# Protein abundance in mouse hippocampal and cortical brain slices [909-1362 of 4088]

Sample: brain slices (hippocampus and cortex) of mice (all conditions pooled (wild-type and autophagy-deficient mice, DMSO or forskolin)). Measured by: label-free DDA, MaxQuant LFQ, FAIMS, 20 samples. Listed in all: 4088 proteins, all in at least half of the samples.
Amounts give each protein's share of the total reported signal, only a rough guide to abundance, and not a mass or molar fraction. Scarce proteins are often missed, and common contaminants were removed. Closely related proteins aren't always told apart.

909. Rab6a  170 ppm
910. Cacna1e  170 ppm
911. Gucy1b1  170 ppm
912. Pitpna  170 ppm
913. Prrt2  170 ppm
914. Blmh  170 ppm
915. Atp6v1f  160 ppm
916. Pdia6  160 ppm
917. Ndufs5  160 ppm
918. Ppp1r9b  160 ppm
919. Gna11  160 ppm
920. Arhgap35  160 ppm
921. Eif4h  160 ppm
922. Diras2  160 ppm
923. Cndp2  160 ppm
924. Rpl26  160 ppm
925. Anxa5  160 ppm
926. Rplp0  160 ppm
927. Klc2  160 ppm
928. Srsf1  160 ppm
929. Hp1bp3  160 ppm
930. Hapln1  160 ppm
931. Ethe1  160 ppm
932. Kbtbd11  160 ppm
933. Lypla2  160 ppm
934. Anks1b  160 ppm
935. Rps15a  160 ppm
936. Rpl10a  160 ppm
937. Mthfd1l  160 ppm
938. G6pdx  160 ppm
939. Nectin1  160 ppm
940. Grpel1  160 ppm
941. Me1  160 ppm
942. Pfn1  160 ppm
943. Lingo1  160 ppm
944. Mapk3  160 ppm
945. Vat1  160 ppm
946. Klc1  160 ppm
947. Epb41l2  160 ppm
948. Adk  160 ppm
949. Rpl12  160 ppm, found in 19 of 20
950. Cnksr2  160 ppm
951. Ntm  160 ppm
952. Rufy3  160 ppm
953. App  160 ppm
954. Syngr3  160 ppm
955. Vdac3  160 ppm
956. Hnrnpc  160 ppm
957. Vps13a  160 ppm
958. Acsbg1  160 ppm
959. Atcay  160 ppm
960. Nceh1  160 ppm
961. Pde1b  150 ppm
962. Serbp1  150 ppm
963. Ubr4  150 ppm
964. Mtor  150 ppm
965. Set  150 ppm
966. Tmx4  150 ppm
967. Rab3gap2  150 ppm
968. Lin7b  150 ppm
969. Rpl28  150 ppm
970. Cops2  150 ppm
971. Dync1li2  150 ppm
972. Omg  150 ppm
973. Wdr48  150 ppm
974. Nampt  150 ppm
975. Syt2  150 ppm
976. Dbnl  150 ppm
977. Psmd6  150 ppm
978. Ppp1r7  150 ppm
979. Mccc1  150 ppm
980. Psip1  150 ppm
981. Pdxdc1  150 ppm
982. Nptxr  150 ppm
983. Exoc4  150 ppm
984. Itsn1  150 ppm
985. Fam136a  150 ppm
986. Cdc37  150 ppm
987. Mink1  150 ppm
988. Capn2  150 ppm
989. Cul1  150 ppm
990. Cyria  150 ppm
991. Etfdh  150 ppm
992. Pdia4  150 ppm
993. Lars1  150 ppm
994. Osbp  150 ppm
995. Gabra1  150 ppm
996. Sec22b  150 ppm
997. Septin4  150 ppm
998. Pcsk1n  150 ppm
999. Pals2  150 ppm
1000. Hectd4  150 ppm
1001. Ap1m1  150 ppm
1002. Slc30a9  150 ppm
1003. Mapk10  150 ppm
1004. Tst  150 ppm
1005. Get3  150 ppm
1006. Acot9  150 ppm
1007. Fech  150 ppm
1008. Rps9  150 ppm
1009. Ptges3  150 ppm
1010. Cacng8  150 ppm
1011. Dlgap3  150 ppm
1012. Xirp2  150 ppm
1013. Uso1  150 ppm
1014. Plxna1  150 ppm
1015. Vars1  140 ppm
1016. Naxd  140 ppm
1017. Braf  140 ppm
1018. Psmb5  140 ppm
1019. Ahcyl2  140 ppm
1020. Por  140 ppm
1021. C1qc  140 ppm
1022. Vgf  140 ppm
1023. Dctn4  140 ppm
1024. Rbm39  140 ppm
1025. Ddx39b/Ddx39a  140 ppm
1026. Trim9  140 ppm
1027. Thop1  140 ppm
1028. Hspa2  140 ppm
1029. Ipo5  140 ppm
1030. Pa2g4  140 ppm
1031. Acaa2  140 ppm
1032. Pgam5  140 ppm
1033. Cyb5a  140 ppm
1034. Hmox2  140 ppm
1035. Acaca  140 ppm
1036. Arpc5  140 ppm
1037. Rhot1  140 ppm
1038. Pcbp1  140 ppm
1039. Appl1  140 ppm
1040. Kcnma1  140 ppm
1041. Prkar1b  140 ppm
1042. D430041D05Rik  140 ppm
1043. Cacybp  140 ppm
1044. Mark1  140 ppm
1045. Psmd13  140 ppm
1046. Slc6a11  140 ppm
1047. Nptx1  140 ppm
1048. Ubqln2  140 ppm
1049. Aldh1b1  130 ppm
1050. Gsn  130 ppm
1051. Kpna3  130 ppm
1052. Nckipsd  130 ppm
1053. Cul5  130 ppm
1054. Hnrnpr  130 ppm
1055. Clasp1  130 ppm
1056. Nono  130 ppm
1057. Txn2  130 ppm, found in 18 of 20
1058. Tmem65  130 ppm
1059. Epn1  130 ppm
1060. Cox6c  130 ppm
1061. Grb2  130 ppm
1062. Adgrl3  130 ppm
1063. Cep170b  130 ppm
1064. Pcyt2  130 ppm
1065. Brk1  130 ppm
1066. Ap2s1  130 ppm
1067. Prkcsh  130 ppm
1068. Ppp1r12a  130 ppm
1069. Arl8a  130 ppm
1070. Psmc6  130 ppm
1071. Pccb  130 ppm
1072. Ak5  130 ppm
1073. Clu  130 ppm
1074. Adgrl1  130 ppm
1075. Nap1l1  130 ppm, found in 19 of 20
1076. Eipr1  130 ppm
1077. Atp6v0d1  130 ppm
1078. Snrnp200  130 ppm
1079. Nf1  130 ppm
1080. Sec23a  130 ppm
1081. Gucy1a2  130 ppm
1082. Ahsa1  130 ppm
1083. Bag6  130 ppm
1084. Map3k5  130 ppm
1085. Hp  130 ppm
1086. Camk1d  130 ppm
1087. Ppm1e  130 ppm
1088. Crk  130 ppm
1089. Adam23  130 ppm
1090. Nomo1  130 ppm
1091. Csnk2b  130 ppm
1092. Astn1  130 ppm
1093. Atox1  130 ppm
1094. Rpl8  130 ppm
1095. Acadvl  130 ppm
1096. Slc2a3  130 ppm
1097. Rpl21  130 ppm
1098. Rps12  130 ppm
1099. Nos1  130 ppm
1100. Tecr  130 ppm
1101. Rad23b  130 ppm
1102. Rap2b  130 ppm
1103. Adam11  130 ppm
1104. Mark2  130 ppm
1105. Arfgef2  130 ppm
1106. Epm2aip1  130 ppm
1107. Fkbp4  130 ppm
1108. Cdh13  130 ppm
1109. Ubqln1  130 ppm
1110. Elavl1  130 ppm
1111. Ndufs6  120 ppm
1112. Grin2a  120 ppm
1113. Bola2  120 ppm
1114. Psmc5  120 ppm
1115. Ablim1  120 ppm
1116. Scn2b  120 ppm
1117. Rps20  120 ppm
1118. Ptpa  120 ppm
1119. Srsf7  120 ppm
1120. Psmc4  120 ppm
1121. Cfl2  120 ppm
1122. Rab5a  120 ppm
1123. Atad3a  120 ppm
1124. Cdh2  120 ppm
1125. Map2k4  120 ppm
1126. FAM120A  120 ppm
1127. Cops3  120 ppm
1128. Exoc5  120 ppm
1129. Aimp1  120 ppm
1130. Rasgrf2  120 ppm
1131. Rab3gap1  120 ppm
1132. Khdrbs1  120 ppm
1133. Tfg  120 ppm
1134. Ptms  120 ppm
1135. Eef1d  120 ppm
1136. Aldh18a1  120 ppm
1137. Exoc1  120 ppm
1138. Ndufv2  120 ppm
1139. Dip2b  120 ppm
1140. Map4  120 ppm
1141. Exoc2  120 ppm
1142. Cdk5  120 ppm
1143. Fhl1  120 ppm
1144. Cttnbp2  120 ppm
1145. Gja1  120 ppm
1146. Btbd17  120 ppm
1147. Eif3e  120 ppm
1148. Adh5  120 ppm
1149. Tjp1  120 ppm
1150. Grhpr  120 ppm
1151. Cep170  120 ppm
1152. Ptma  120 ppm
1153. Snrnp70  120 ppm
1154. Fn3krp  120 ppm
1155. Acsl1  120 ppm
1156. Adcy5  120 ppm
1157. Hepacam  120 ppm
1158. Hnrnpll  120 ppm
1159. Agfg1  120 ppm
1160. Tanc2  120 ppm
1161. Wars1  120 ppm
1162. Sec31a  120 ppm
1163. Fsd1  120 ppm
1164. Fth1  120 ppm
1165. Cstb  120 ppm
1166. Rps16  120 ppm
1167. Smpd3  120 ppm
1168. Psma2  120 ppm
1169. Ank1  120 ppm
1170. Gna13  120 ppm
1171. Agk  120 ppm
1172. Clic4  120 ppm
1173. Mapk8ip3  120 ppm
1174. Snx27  120 ppm
1175. C1qbp  120 ppm
1176. Vps29  120 ppm
1177. Hsd17b12  120 ppm
1178. Rbbp9  120 ppm
1179. Camk4  120 ppm
1180. Srgap3  120 ppm
1181. Cul4b  120 ppm
1182. Ap1g1  120 ppm
1183. Rpl31  120 ppm
1184. Hsd17b4  120 ppm
1185. Atp5f1e  120 ppm, found in 10 of 20
1186. Gad1  120 ppm
1187. Pdk3  120 ppm
1188. Pls3  120 ppm
1189. Dctn3  120 ppm
1190. Olfm1  120 ppm
1191. Nap1l4  120 ppm
1192. Cntn2  120 ppm
1193. Ctnnd1  120 ppm
1194. Sacm1l  120 ppm
1195. Pcyox1  120 ppm
1196. Rpl27a  120 ppm
1197. Dab2ip  120 ppm
1198. Ngef  120 ppm
1199. Xpnpep1  120 ppm
1200. Lap3  120 ppm
1201. Cops6  120 ppm
1202. Vcpip1  120 ppm
1203. Fgf12  110 ppm
1204. Ppme1  110 ppm
1205. Mif  110 ppm
1206. Mtnd5  110 ppm
1207. Snap47  110 ppm
1208. Gas7  110 ppm
1209. Eif3b  110 ppm
1210. Gabrb3  110 ppm
1211. Hycc2  110 ppm
1212. Sort1  110 ppm
1213. Ablim2  110 ppm
1214. Vps13c  110 ppm
1215. Psmc1  110 ppm
1216. Tpr  110 ppm
1217. Lxn  110 ppm
1218. Gmps  110 ppm
1219. Farsb  110 ppm
1220. Btbd8  110 ppm
1221. Rps23  110 ppm
1222. Ndufb10  110 ppm
1223. Strn  110 ppm
1224. Tnks1bp1  110 ppm
1225. Upf1  110 ppm
1226. Pitrm1  110 ppm
1227. Hnrnph1  110 ppm
1228. Gdap1  110 ppm
1229. Gng4  110 ppm
1230. Adsl  110 ppm
1231. Rps26  110 ppm
1232. Fbxo41  110 ppm
1233. Gabarapl2  110 ppm
1234. Rps21  110 ppm
1235. Thrap3  110 ppm
1236. Ilf2  110 ppm
1237. Gak  110 ppm
1238. Glg1  110 ppm
1239. Rbbp4  110 ppm
1240. Sfxn5  110 ppm
1241. Rabgap1  110 ppm
1242. Osbpl8  110 ppm
1243. Srrm2  110 ppm
1244. Gabarapl1  110 ppm
1245. Sh3bgrl3  110 ppm
1246. Rap1gap2  110 ppm
1247. Rps25  110 ppm
1248. Nln  110 ppm
1249. Atp6v1g1  110 ppm
1250. Fam91a1  110 ppm
1251. Rpl18a  110 ppm
1252. Mprip  110 ppm
1253. Safb  110 ppm
1254. Acot13  100 ppm
1255. Scai  100 ppm
1256. Hgs  100 ppm
1257. Fermt2  100 ppm
1258. Rpl15  100 ppm
1259. Ndufa3  100 ppm
1260. Fus  100 ppm
1261. Hspa1a/Hspa1b  100 ppm
1262. U2af2  100 ppm
1263. Ntrk2  100 ppm
1264. Gsk3a  100 ppm
1265. Tardbp  100 ppm
1266. Pycr2  100 ppm
1267. Ptpn5  100 ppm
1268. Strn4  100 ppm
1269. Emc1  100 ppm
1270. Sf3b1  100 ppm
1271. Nwd2  100 ppm
1272. Dock4  100 ppm
1273. Mat2a  100 ppm
1274. Copg1  100 ppm
1275. Rheb  100 ppm
1276. Arhgap32  100 ppm
1277. Dlgap1  100 ppm
1278. Rpl35a  100 ppm
1279. Twf1  100 ppm
1280. Sh3gl1  100 ppm
1281. Arhgap26  100 ppm
1282. Fabp3  100 ppm
1283. Ndrg4  100 ppm
1284. Rpl23a  100 ppm
1285. Epha4  100 ppm
1286. Ppa2  100 ppm
1287. Txnrd1  100 ppm
1288. Scg2  100 ppm
1289. Nif3l1  100 ppm
1290. Ptpra  100 ppm
1291. Tm9sf2  100 ppm
1292. Ssb  100 ppm
1293. Stmn2  100 ppm
1294. Rogdi  100 ppm
1295. Rimbp2  100 ppm
1296. Lrpap1  99 ppm
1297. Dnajb11  99 ppm
1298. Etfa  99 ppm
1299. Copb1  99 ppm
1300. Celf2  99 ppm
1301. Prmt1  99 ppm
1302. Hint2  99 ppm
1303. Tenm4  99 ppm
1304. Ppib  98 ppm
1305. Impact  98 ppm
1306. Hspg2  98 ppm
1307. Psmd12  98 ppm
1308. Pdp1  97 ppm
1309. Ephx2  97 ppm
1310. Cacna2d3  97 ppm
1311. Rpl36a  97 ppm
1312. Slc12a2  97 ppm
1313. Asrgl1  97 ppm
1314. Gnai3  97 ppm
1315. Aspa  97 ppm
1316. Brsk1  96 ppm
1317. Hars1  96 ppm
1318. Myh11  96 ppm
1319. Gsto1  96 ppm
1320. Mtarc2  96 ppm
1321. Stx12  96 ppm
1322. Syt7  96 ppm
1323. Rbm14  96 ppm
1324. Rabggta  96 ppm
1325. Eef1b  96 ppm
1326. Ivd  96 ppm
1327. Cds2  95 ppm
1328. Snrpn/Snrpb  95 ppm
1329. Trim3  95 ppm
1330. Ube3a  95 ppm
1331. Fyn  95 ppm
1332. Dock9  95 ppm
1333. Capza1  95 ppm
1334. H2az2/H2az1  95 ppm
1335. Tbc1d24  95 ppm
1336. Rps8  95 ppm
1337. Nlgn3  95 ppm
1338. Lynx1  95 ppm
1339. Prxl2a  95 ppm
1340. Tiprl  94 ppm
1341. Wfs1  94 ppm
1342. Eif3c  94 ppm
1343. Srgap2  94 ppm
1344. Ckap4  94 ppm
1345. Serpinb6  94 ppm
1346. Begain  94 ppm
1347. Ppp1r1b  93 ppm
1348. Srsf2  93 ppm
1349. Pacsin2  93 ppm
1350. Arhgap44  93 ppm
1351. Faah  93 ppm
1352. Aifm1  93 ppm
1353. Strap  93 ppm
1354. Actr3b  93 ppm
1355. Acsf2  93 ppm
1356. Magi1  92 ppm
1357. Maoa  92 ppm
1358. Psmb4  92 ppm
1359. Mapk15  92 ppm, found in 18 of 20
1360. Sarnp  92 ppm, found in 19 of 20
1361. Exoc3  92 ppm
1362. Ensa  92 ppm